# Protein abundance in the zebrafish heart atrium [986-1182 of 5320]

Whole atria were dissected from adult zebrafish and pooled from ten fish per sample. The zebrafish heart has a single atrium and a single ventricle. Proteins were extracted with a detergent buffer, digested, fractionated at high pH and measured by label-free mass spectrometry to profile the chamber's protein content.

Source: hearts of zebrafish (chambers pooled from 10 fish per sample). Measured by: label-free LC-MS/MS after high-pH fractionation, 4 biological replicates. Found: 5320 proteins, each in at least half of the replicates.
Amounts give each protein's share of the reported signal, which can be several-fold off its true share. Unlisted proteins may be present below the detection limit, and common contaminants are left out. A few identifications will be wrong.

| Rank | Symbol | Protein id | Name | Share (ppm) | Seen in |
| --- | --- | --- | --- | --- | --- |
| 986 | ACTR3 | ENSDARP00000096295 |  | 75 | 4/4 |
| 987 | akr1a1b | ENSDARP00000119785 | aldo-keto reductase family 1, member A1b (aldehyde reductase) | 75 | 4/4 |
| 988 | prps1a | ENSDARP00000008663 | phosphoribosyl pyrophosphate synthetase 1A | 75 | 4/4 |
| 989 | nipsnap3a | ENSDARP00000110906 | nipsnap homolog 3 (C. elegans) | 75 | 4/4 |
| 990 | capn1a | ENSDARP00000046065 | calpain 1, (mu/I) large subunit a | 74 | 4/4 |
| 991 | parvb | ENSDARP00000012119 | parvin, beta | 74 | 4/4 |
| 992 | cratb | ENSDARP00000117022 | carnitine O-acetyltransferase b | 74 | 4/4 |
| 993 | ENSDARG00000087758 | ENSDARP00000110296 | proteasome (prosome, macropain) 26S subunit, non-ATPase, 2 | 74 | 4/4 |
| 994 | rps26 | ENSDARP00000105328 | ribosomal protein S26 | 74 | 4/4 |
| 995 | ces3 | ENSDARP00000043714 | carboxylesterase 3 | 74 | 4/4 |
| 996 | lamb2 | ENSDARP00000005383 | laminin, beta 2 (laminin S) | 74 | 4/4 |
| 997 | coq7 | ENSDARP00000085142 | coenzyme Q7 homolog, ubiquinone (yeast) | 74 | 4/4 |
| 998 | rpl10 | Q7ZV96 | Large ribosomal subunit protein uL16 | 74 | 4/4 |
| 999 | kif5bb | ENSDARP00000079237 | kinesin family member 5B, b | 74 | 4/4 |
| 1000 | syne1a | ENSDARP00000118057 | spectrin repeat containing, nuclear envelope 1a | 74 | 4/4 |
| 1001 | shmt2 | ENSDARP00000102802 | serine hydroxymethyltransferase 2 (mitochondrial) | 74 | 4/4 |
| 1002 | ENSDARG00000044271 | ENSDARP00000014065 | talin 2 | 74 | 4/4 |
| 1003 | copb2 | ENSDARP00000044330 | coatomer protein complex, subunit beta 2 | 73 | 4/4 |
| 1004 | gng7 | ENSDARP00000056513 | guanine nucleotide binding protein (G protein), gamma 7 | 73 | 4/4 |
| 1005 | rpz5 | ENSDARP00000096709 | rapunzel 5 | 73 | 4/4 |
| 1006 | vwa8 | ENSDARP00000102255 | von Willebrand factor A domain containing 8 | 73 | 4/4 |
| 1007 | csnk2a1 | ENSDARP00000006001 | casein kinase 2 alpha 1 | 73 | 4/4 |
| 1008 | urod | Q9PTS2 | Uroporphyrinogen decarboxylase | 73 | 4/4 |
| 1009 | si:dkey-65b12.6 | ENSDARP00000099056 | si:dkey-65b12.6 | 73 | 4/4 |
| 1010 | rrbp1a | ENSDARP00000118039 | ribosome binding protein 1 homolog a (dog) | 72 | 4/4 |
| 1011 | sncga | ENSDARP00000123611 | synuclein, gamma a | 72 | 4/4 |
| 1012 | cox7a2a | ENSDARP00000069708 | cytochrome c oxidase, subunit VIIa 2a | 72 | 4/4 |
| 1013 | psmd14 | ENSDARP00000086334 | proteasome (prosome, macropain) 26S subunit, non-ATPase, 14 | 72 | 4/4 |
| 1014 | rps23 | ENSDARP00000035273 | ribosomal protein S23 | 72 | 4/4 |
| 1015 | etf1b | ENSDARP00000064557 | eukaryotic translation termination factor 1 | 72 | 4/4 |
| 1016 | HSD17B4 | ENSDARP00000046430 | hydroxysteroid (17-beta) dehydrogenase 4 | 72 | 4/4 |
| 1017 | ak4 | ENSDARP00000118870 | adenylate kinase 4 | 72 | 4/4 |
| 1018 | myh9a | ENSDARP00000124366 | myosin, heavy polypeptide 9a, non-muscle | 72 | 4/4 |
| 1019 | srsf1a | Q7SXP4 | Serine/arginine-rich splicing factor 1A | 72 | 4/4 |
| 1020 | uchl1 | ENSDARP00000034536 | ubiquitin carboxyl-terminal esterase L1 (ubiquitin thiolesterase) | 71 | 4/4 |
| 1021 | lmod2b | ENSDARP00000117250 | leiomodin 2 (cardiac) b | 71 | 4/4 |
| 1022 | btf3 | ENSDARP00000119683 | basic transcription factor 3 | 71 | 4/4 |
| 1023 | pgm5 | ENSDARP00000080329 | phosphoglucomutase 5 | 70 | 4/4 |
| 1024 | fkbp4 | ENSDARP00000124772 | FK506 binding protein 4 | 70 | 4/4 |
| 1025 | cltcb | ENSDARP00000106164 | clathrin, heavy polypeptide b (Hc) | 70 | 4/4 |
| 1026 | smtnl1 | ENSDARP00000060478 | smoothelin-like 1 | 70 | 4/4 |
| 1027 | cnn3a | ENSDARP00000016165 | calponin 3, acidic a | 70 | 4/4 |
| 1028 | cryl1 | ENSDARP00000128329 | crystallin, lambda 1 | 70 | 4/4 |
| 1029 | zgc:153405 | ENSDARP00000129366 |  | 70 | 4/4 |
| 1030 | rangap1a | ENSDARP00000083043 | RAN GTPase activating protein 1a | 70 | 4/4 |
| 1031 | bco2a | ENSDARP00000113898 | beta-carotene oxygenase 2a | 70 | 4/4 |
| 1032 | capns1a | ENSDARP00000119693 | calpain, small subunit 1 a | 69 | 4/4 |
| 1033 | coro6 | ENSDARP00000108102 | coronin 6 | 69 | 4/4 |
| 1034 | cfd | ENSDARP00000057824 | complement factor D (adipsin) | 69 | 4/4 |
| 1035 | clpp | ENSDARP00000116965 | ClpP caseinolytic peptidase, ATP-dependent, proteolytic subunit homolog (E. coli) | 69 | 4/4 |
| 1036 | impa1 | ENSDARP00000018348 | inositol(myo)-1(or 4)-monophosphatase 1 | 69 | 4/4 |
| 1037 | adam10a | ENSDARP00000090413 | a disintegrin and metalloprotease domain 10a | 69 | 4/4 |
| 1038 | myh7ba | ENSDARP00000126705 | myosin, heavy chain 7B, cardiac muscle, beta a | 69 | 2/4 |
| 1039 | ppm1ba | ENSDARP00000123249 | protein phosphatase, Mg2+/Mn2+ dependent, 1Ba | 69 | 4/4 |
| 1040 | cul5a | ENSDARP00000100474 | cullin 5a | 69 | 4/4 |
| 1041 | agpat3 | ENSDARP00000100307 | 1-acylglycerol-3-phosphate O-acyltransferase 3 | 69 | 4/4 |
| 1042 | chchd10 | ENSDARP00000005265 | coiled-coil-helix-coiled-coil-helix domain containing 10 | 69 | 4/4 |
| 1043 | si:rp71-15k1.1 | ENSDARP00000095394 |  | 69 | 4/4 |
| 1044 | si:ch211-132g1.3 | ENSDARP00000126644 |  | 69 | 4/4 |
| 1045 | arpc4l | ENSDARP00000105296 | actin related protein 2/3 complex, subunit 4, like | 69 | 4/4 |
| 1046 | cab39l | ENSDARP00000053239 | calcium binding protein 39-like | 68 | 4/4 |
| 1047 | naa35 | ENSDARP00000089478 | N(alpha)-acetyltransferase 35, NatC auxiliary subunit | 68 | 4/4 |
| 1048 | hephl1a | ENSDARP00000076731 | hephaestin-like 1 | 68 | 4/4 |
| 1049 | ptgr1 | ENSDARP00000038835 | prostaglandin reductase 1 | 68 | 4/4 |
| 1050 | tmem2 | ENSDARP00000082444 | transmembrane protein 2 | 68 | 4/4 |
| 1051 | dnaja2 | ENSDARP00000028641 | DnaJ (Hsp40) homolog, subfamily A, member 2 | 68 | 4/4 |
| 1052 | gstt1b | ENSDARP00000010116 | glutathione S-transferase theta 1b | 68 | 4/4 |
| 1053 | LOC559212 | ENSDARP00000125495 | glucan (1,4-alpha-), branching enzyme 1 | 68 | 4/4 |
| 1054 | rac1b | ENSDARP00000106208 | ras-related C3 botulinum toxin substrate 1b (rho family, small GTP binding protein Rac1) | 68 | 4/4 |
| 1055 | eif3c | ENSDARP00000111179 | eukaryotic translation initiation factor 3, subunit C | 68 | 4/4 |
| 1056 | sumo3l | Q6NV25 | Small ubiquitin-related modifier 3-like | 68 | 4/4 |
| 1057 | PLIN3 | ENSDARP00000109390 | perilipin 3 | 68 | 4/4 |
| 1058 | uggt1 | ENSDARP00000107250 | UDP-glucose glycoprotein glucosyltransferase 1 | 67 | 4/4 |
| 1059 | s100v2 | ENSDARP00000117991 | S100 calcium binding protein V2 | 67 | 4/4 |
| 1060 | prune | ENSDARP00000097509 | prune homolog (Drosophila) | 67 | 4/4 |
| 1061 | capza1a | ENSDARP00000046972 | capping protein (actin filament) muscle Z-line, alpha 1a | 67 | 4/4 |
| 1062 | npepl1 | ENSDARP00000019981 | aminopeptidase-like 1 | 66 | 4/4 |
| 1063 | nt5c2l1 | ENSDARP00000020283 | 5-nucleotidase, cytosolic II, like 1 | 66 | 4/4 |
| 1064 | tagln | ENSDARP00000129595 | transgelin | 66 | 4/4 |
| 1065 | bmp10l | ENSDARP00000067101 | bone morphogenetic protein 10 | 66 | 4/4 |
| 1066 | slc25a10 | ENSDARP00000039036 | Uncharacterized protein | 66 | 4/4 |
| 1067 | apoa4b.3 | ENSDARP00000114871 | apolipoprotein A-IV | 66 | 4/4 |
| 1068 | rpl34 | Q7ZWJ7 | Large ribosomal subunit protein eL34 | 66 | 4/4 |
| 1069 | dnase1l4.2 | ENSDARP00000012226 |  | 66 | 4/4 |
| 1070 | pitrm1 | ENSDARP00000056293 | pitrilysin metalloproteinase 1 | 65 | 4/4 |
| 1071 | RDH13 | ENSDARP00000012436 | retinol dehydrogenase 13 (all-trans/9-cis) | 65 | 4/4 |
| 1072 | ywhag1 | Q6PC29 | 14-3-3 protein gamma-1 | 65 | 4/4 |
| 1073 | me1 | ENSDARP00000113885 | malic enzyme 1, NADP(+)-dependent, cytosolic | 65 | 4/4 |
| 1074 | rplp1 | ENSDARP00000033600 | ribosomal protein, large, P1 | 65 | 4/4 |
| 1075 | rras2 | ENSDARP00000052655 | related RAS viral (r-ras) oncogene homolog 2 | 65 | 4/4 |
| 1076 | cetp | ENSDARP00000046890 | cholesteryl ester transfer protein, plasma | 65 | 4/4 |
| 1077 | nefma | ENSDARP00000074706 | neurofilament, medium polypeptide a | 65 | 4/4 |
| 1078 | efhd2 | ENSDARP00000108177 | EF-hand domain family, member D2 | 64 | 4/4 |
| 1079 | bdh2 | Q561X9 | Dehydrogenase/reductase SDR family member 6 | 64 | 4/4 |
| 1080 | pdp1 | ENSDARP00000101519 | pyruvate dehyrogenase phosphatase catalytic subunit 1 | 64 | 4/4 |
| 1081 | mpi | ENSDARP00000124229 | mannose phosphate isomerase | 64 | 4/4 |
| 1082 | hnrnpd | ENSDARP00000111731 | heterogeneous nuclear ribonucleoprotein D | 63 | 4/4 |
| 1083 | khdrbs1b | ENSDARP00000094247 | KH domain containing, RNA binding, signal transduction associated 1b | 63 | 4/4 |
| 1084 | tcp11l1 | ENSDARP00000045658 | t-complex 11 (mouse)-like 1 | 63 | 4/4 |
| 1085 | rps21 | Q7ZUG5 | Small ribosomal subunit protein eS21 | 62 | 4/4 |
| 1086 | ENSDARG00000071253 | ENSDARP00000095998 | Uncharacterized protein | 62 | 4/4 |
| 1087 | sgcb | ENSDARP00000068661 | sarcoglycan, beta (dystrophin-associated glycoprotein) | 62 | 4/4 |
| 1088 | pdlim1 | ENSDARP00000046980 | PDZ and LIM domain 1 (elfin) | 62 | 4/4 |
| 1089 | rbpms2b | ENSDARP00000026087 | RNA binding protein with multiple splicing 2b | 62 | 4/4 |
| 1090 | psmb7 | ENSDARP00000055324 | proteasome (prosome, macropain) subunit, beta type, 7 | 62 | 4/4 |
| 1091 | psmd11b | F1QGH9 | 26S proteasome non-ATPase regulatory subunit 11B | 62 | 4/4 |
| 1092 | tpm2 | ENSDARP00000089645 | tropomyosin 2 (beta) | 61 | 4/4 |
| 1093 | zgc:85975 | ENSDARP00000049169 |  | 61 | 4/4 |
| 1094 | coro1a | ENSDARP00000071301 | coronin, actin binding protein, 1A | 61 | 4/4 |
| 1095 | arpc1a | ENSDARP00000005640 | actin related protein 2/3 complex, subunit 1A | 61 | 4/4 |
| 1096 | lypla2 | ENSDARP00000120420 | lysophospholipase II | 61 | 4/4 |
| 1097 | itga1 | ENSDARP00000114988 | integrin, alpha 1 | 61 | 4/4 |
| 1098 | kcnj5 | ENSDARP00000125863 | potassium inwardly-rectifying channel, subfamily J, member 5 | 61 | 4/4 |
| 1099 | actr2b | Q56A35 | Actin-related protein 2-B | 61 | 4/4 |
| 1100 | nap1l4a | ENSDARP00000094479 | nucleosome assembly protein 1-like 4a | 61 | 4/4 |
| 1101 | alcama | ENSDARP00000090957 | activated leukocyte cell adhesion molecule a | 61 | 4/4 |
| 1102 | skp1 | ENSDARP00000015887 | S-phase kinase-associated protein 1 | 60 | 4/4 |
| 1103 | eif5a2 | ENSDARP00000073095 | eukaryotic translation initiation factor 5A2 | 60 | 4/4 |
| 1104 | ankar | ENSDARP00000091115 | ankyrin and armadillo repeat containing | 60 | 4/4 |
| 1105 | abcf1 | ENSDARP00000048976 | ATP-binding cassette, sub-family F (GCN20), member 1 | 60 | 4/4 |
| 1106 | zgc:113054 | ENSDARP00000070003 |  | 60 | 4/4 |
| 1107 | fbl | ENSDARP00000070509 | fibrillarin | 60 | 4/4 |
| 1108 | eif2s3 | F1QGW6 | Eukaryotic translation initiation factor 2 subunit 3 | 60 | 4/4 |
| 1109 | ak2 | Q1L8L9 | Adenylate kinase 2, mitochondrial | 60 | 4/4 |
| 1110 | rtn4a | ENSDARP00000076404 | reticulon 4a | 60 | 4/4 |
| 1111 | LCP1 | ENSDARP00000108316 | lymphocyte cytosolic plastin 1 | 60 | 4/4 |
| 1112 | dhrs13l1 | ENSDARP00000017204 | dehydrogenase/reductase (SDR family) member 13 like 1 | 60 | 4/4 |
| 1113 | pa2g4a | ENSDARP00000057822 | proliferation-associated 2G4, a | 60 | 4/4 |
| 1114 | rpl31 | ENSDARP00000124804 | ribosomal protein L31 | 60 | 4/4 |
| 1115 | dtng | ENSDARP00000111282 | dystrobrevin, beta a | 60 | 4/4 |
| 1116 | txndc5 | ENSDARP00000116609 | thioredoxin domain containing 5 | 60 | 4/4 |
| 1117 | smc3 | ENSDARP00000024411 | structural maintenance of chromosomes 3 | 60 | 4/4 |
| 1118 | uqcc2 | Q6PBU7 | Ubiquinol-cytochrome-c reductase complex assembly factor 2 | 60 | 4/4 |
| 1119 | zyx | ENSDARP00000113371 | zyxin | 60 | 4/4 |
| 1120 | ace | ENSDARP00000099084 | angiotensin I converting enzyme (peptidyl-dipeptidase A) 1 | 60 | 4/4 |
| 1121 | cmc1 | ENSDARP00000063128 | COX assembly mitochondrial protein 1 homolog (S. cerevisiae) | 59 | 4/4 |
| 1122 | clta | ENSDARP00000067081 | clathrin, light chain (Lca) | 59 | 4/4 |
| 1123 | naca | ENSDARP00000121027 | nascent polypeptide-associated complex alpha polypeptide | 59 | 4/4 |
| 1124 | mmrn2a | ENSDARP00000119074 | multimerin 2a | 59 | 4/4 |
| 1125 | alpl | ENSDARP00000117214 | alkaline phosphatase, liver/bone/kidney | 59 | 4/4 |
| 1126 | itga5 | ENSDARP00000027718 | integrin, alpha 5 (fibronectin receptor, alpha polypeptide) | 59 | 4/4 |
| 1127 | nadk2 | ENSDARP00000112992 | NAD kinase 2, mitochondrial | 59 | 4/4 |
| 1128 | crip1 | ENSDARP00000112846 | cysteine-rich protein 1 | 59 | 4/4 |
| 1129 | tprb | ENSDARP00000019846 | translocated promoter region b (to activated MET oncogene) | 59 | 4/4 |
| 1130 | rab6a | ENSDARP00000106325 | RAB6A, member RAS oncogene family | 59 | 4/4 |
| 1131 | arcn1b | ENSDARP00000047901 | archain 1b | 58 | 4/4 |
| 1132 | sult1st1 | ENSDARP00000034116 | sulfotransferase family 1, cytosolic sulfotransferase 1 | 58 | 4/4 |
| 1133 | erp44 | ENSDARP00000017258 | endoplasmic reticulum protein 44 | 58 | 4/4 |
| 1134 | arhgap35a | ENSDARP00000127935 | Rho GTPase activating protein 35a | 58 | 4/4 |
| 1135 | ugt2a5 | ENSDARP00000022219 | UDP glucuronosyltransferase 2 family, polypeptide A5 | 58 | 4/4 |
| 1136 | gpd2 | ENSDARP00000108297 | glycerol-3-phosphate dehydrogenase 2 (mitochondrial) | 58 | 4/4 |
| 1137 | nudt19 | ENSDARP00000101840 | nudix (nucleoside diphosphate linked moiety X)-type motif 19 | 58 | 4/4 |
| 1138 | ptgdsb.1 | ENSDARP00000037484 | prostaglandin D2 synthase b | 57 | 4/4 |
| 1139 | LOC564077 | ENSDARP00000076810 | Uncharacterized protein | 57 | 4/4 |
| 1140 | itgb1b | ENSDARP00000069745 | integrin, beta 1b | 57 | 4/4 |
| 1141 | psmb6 | ENSDARP00000025226 | proteasome (prosome, macropain) subunit, beta type, 6 | 57 | 4/4 |
| 1142 | thop1 | ENSDARP00000109333 | thimet oligopeptidase 1 | 57 | 4/4 |
| 1143 | parp3 | ENSDARP00000026625 | poly (ADP-ribose) polymerase family, member 3 | 57 | 4/4 |
| 1144 | sarnp | ENSDARP00000076893 | SAP domain containing ribonucleoprotein | 57 | 4/4 |
| 1145 | coro1ca | B0R0D7 | Coronin-1C-A | 57 | 4/4 |
| 1146 | uqcc1 | ENSDARP00000089192 | ubiquinol-cytochrome c reductase complex assembly factor 1 | 57 | 4/4 |
| 1147 | pecr | ENSDARP00000072849 | peroxisomal trans-2-enoyl-CoA reductase | 57 | 4/4 |
| 1148 | gsr | ENSDARP00000108870 | glutathione reductase | 57 | 4/4 |
| 1149 | tmpob | ENSDARP00000033049 | thymopoietin b | 57 | 4/4 |
| 1150 | ccbl2 | ENSDARP00000063535 | cysteine conjugate-beta lyase 2 | 57 | 4/4 |
| 1151 | arhgdig | ENSDARP00000015397 | Rho GDP dissociation inhibitor (GDI) gamma | 57 | 4/4 |
| 1152 | kank2 | X1WE18 | KN motif and ankyrin repeat domain-containing protein 2 | 57 | 4/4 |
| 1153 | api5 | ENSDARP00000126600 | apoptosis inhibitor 5 | 56 | 4/4 |
| 1154 | ENSDARG00000060675 | ENSDARP00000080159 | nidogen 1 | 56 | 4/4 |
| 1155 | nfs1 | ENSDARP00000084180 | NFS1 nitrogen fixation 1 (S. cerevisiae) | 56 | 4/4 |
| 1156 | ppp3ccb | ENSDARP00000074466 | protein phosphatase 3, catalytic subunit, gamma isozyme, b | 56 | 4/4 |
| 1157 | ethe1 | ENSDARP00000043402 | ethylmalonic encephalopathy 1 | 56 | 4/4 |
| 1158 | rpl32 | ENSDARP00000060004 | ribosomal protein L32 | 56 | 4/4 |
| 1159 | uchl3 | ENSDARP00000095097 | ubiquitin carboxyl-terminal esterase L3 (ubiquitin thiolesterase) | 56 | 4/4 |
| 1160 | vim | ENSDARP00000016261 | vimentin | 56 | 4/4 |
| 1161 | aldob | Q8JH71 | Fructose-bisphosphate aldolase B | 56 | 4/4 |
| 1162 | nansa | ENSDARP00000067085 | N-acetylneuraminic acid synthase | 56 | 4/4 |
| 1163 | atp2a2b | ENSDARP00000047200 | ATPase, Ca++ transporting, cardiac muscle, slow twitch 2b | 56 | 4/4 |
| 1164 | zgc:92844 | ENSDARP00000096573 | homer homolog 1b (Drosophila) | 56 | 4/4 |
| 1165 | gpx4b | ENSDARP00000103087 | glutathione peroxidase 4b | 56 | 4/4 |
| 1166 | serbp1b | ENSDARP00000109449 | SERPINE1 mRNA binding protein 1 | 56 | 4/4 |
| 1167 | copb1 | Q66HV4 | Coatomer subunit beta | 56 | 4/4 |
| 1168 | rpl35 | Q8JHJ1 | Large ribosomal subunit protein uL29 | 56 | 4/4 |
| 1169 | fb02g04 | ENSDARP00000110724 | receptor accessory protein 5 | 56 | 4/4 |
| 1170 | zgc:77052 | ENSDARP00000089179 | heterogeneous nuclear ribonucleoprotein A/Bb | 56 | 4/4 |
| 1171 | snx3 | ENSDARP00000012094 | sorting nexin 3 | 55 | 4/4 |
| 1172 | atp2b4 | ENSDARP00000109303 | ATPase, Ca++ transporting, plasma membrane 4 | 55 | 4/4 |
| 1173 | ENSDARG00000091166 | ENSDARP00000005260 | microfibrillar-associated protein 4 | 55 | 4/4 |
| 1174 | hcfc1b | ENSDARP00000121690 | host cell factor C1b | 55 | 4/4 |
| 1175 | ago2 | ENSDARP00000081621 | Uncharacterized protein | 55 | 4/4 |
| 1176 | slc2a1b | ENSDARP00000012264 | solute carrier family 2 (facilitated glucose transporter), member 1b | 55 | 4/4 |
| 1177 | ftr82 | ENSDARP00000007384 | finTRIM family, member 82 | 55 | 4/4 |
| 1178 | atp5if1a | A3KNL5 | ATPase inhibitor A, mitochondrial | 54 | 4/4 |
| 1179 | pmm2 | ENSDARP00000054847 | phosphomannomutase 2 | 54 | 4/4 |
| 1180 | gspt1l | ENSDARP00000027268 | G1 to S phase transition 1, like | 54 | 4/4 |
| 1181 | bag3 | ENSDARP00000057688 | BCL2-associated athanogene 3 | 54 | 4/4 |
| 1182 | GCA | ENSDARP00000024892 | grancalcin, EF-hand calcium binding protein | 54 | 4/4 |